**PC 14:1_20:0**

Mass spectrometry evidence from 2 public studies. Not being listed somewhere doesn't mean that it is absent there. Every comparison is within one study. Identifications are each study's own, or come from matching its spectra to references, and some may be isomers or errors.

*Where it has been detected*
  MCF-7 cells (Homo sapiens): 1 study
  T-47D cells (Homo sapiens): 1 study
  A549 cells (Homo sapiens): 1 study